**Mus musculus Ig kappa chain V-III region PC 3741/TEPC 111 (P01660)**

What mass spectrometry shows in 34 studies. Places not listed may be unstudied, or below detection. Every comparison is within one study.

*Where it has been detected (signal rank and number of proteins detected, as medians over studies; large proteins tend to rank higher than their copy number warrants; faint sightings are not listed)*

ascites — rank 94 of 1500 (2 studies, 36 to 150)
blood plasma — rank 150 of 800 (10 studies, middle half 120 to 210)
urine — rank 130 of 420 (3 studies, 77 to 280)
blood serum — rank 200 of 600 (2 studies, 180 to 230)
cerebrospinal fluid — rank 680 of 1100 (1 study)
subcutaneous adipose tissue — rank 1700 of 6200 (2 studies, 1200 to 2100)
visceral adipose tissue — rank 1700 of 6300 (2 studies, 1200 to 2200)
sublingual gland — rank 1500 of 3900 (1 study)
submandibular gland — rank 1800 of 3900 (1 study)
B cells — rank 2300 of 3400 (1 study)
epididymal white adipose tissue — rank 2600 of 4400 (1 study)
soleus muscle — rank 2900 of 4200 (1 study)
ovary — rank 3700 of 5900 (1 study)
liver — rank 4600 of 6800 (2 studies, 4300 to 4900)

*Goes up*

TLR9 ligand added vs none, in wild-type B cells stimulated with anti-IgM and anti-CD40, in splenic CD23+ B cells from mice, purified and stimulated in vitro: 2-fold (n=4)
TLR9 ligand added vs none, in Rock1 knockout B cells stimulated with anti-IgM and anti-CD40, in splenic CD23+ B cells from mice, purified and stimulated in vitro: 2.5-fold (n=4)
Stab2 knockout vs wild type, in blood plasma of mice: 1.8-fold (n=5)
12 days after Trypanosoma brucei brucei infection vs before infection, in control Black mice, in blood plasma of C57BL/6 (Black) mice: 3-fold (n=3)
12 days after Trypanosoma brucei brucei infection vs before infection, in haptoglobin-knockout mice, in blood plasma of haptoglobin-knockout mice: 33-fold (n=3)
malaria-associated ARDS at 7 days post-infection vs uninfected control, in serum of adult male DBA/2 mice: 12-fold (n=4)
malaria-associated ARDS at 9 days post-infection vs uninfected control, in serum of adult male DBA/2 mice: 93-fold (n=4)
malaria-associated ARDS at 7 days post-infection vs uninfected control, in DTT/ACN-treated serum of adult male DBA/2 mice: 22-fold (n=4)
malaria-associated ARDS at 9 days post-infection vs uninfected control, in DTT/ACN-treated serum of adult male DBA/2 mice: 95-fold (n=4); this study has 2 more such comparisons
Hpb infection (day 14) vs naive, in control mice, in duodenum of adult MCPT5WT x ST2f/f littermate control mice: 24-fold (n=4)
Hpb infection (day 14) vs naive, in mast cell ST2 cKO mice, in duodenum of adult MCPT5Cre x ST2f/f mast cell ST2 conditional knockout mice: 6.3-fold (n=4)
bleomycin (21 days) vs PBS, in wild type, in lung of adult C57BL/6J mice: 1.4-fold (n=3)
imiquimod with vehicle gel vs vehicle gel only, in back skin of adult mice: quantified only in IMQ + vehicle (n=6)

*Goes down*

anti-IgM + anti-CD40 (40 h) vs naive, in B cells purified from lymph nodes of adult C57BL/6 mice: 1.8-fold (n=3)
anti-IgM + anti-CD40 + IL-4 (40 h) vs naive, in B cells purified from lymph nodes of adult C57BL/6 mice: 2.4-fold (n=3)
anti-IgM + IL-4 (40 h) vs naive, in B cells purified from lymph nodes of adult C57BL/6 mice: 1.8-fold (n=3)
wild-type C. rodentium-attached cells (6 dpi) vs uninfected, in EpCAM+ colonic epithelial cells sorted from distal colon of C57BL/6 mice: 2.3-fold (n=3)
CRM12 C. rodentium-attached cells (6 dpi) vs uninfected, in EpCAM+ colonic epithelial cells sorted from distal colon of C57BL/6 mice: 2.1-fold (n=3)
Adh5 knockout vs wild type, both bleomycin-treated, in lung of adult C57BL/6J mice: 1.4-fold (n=3)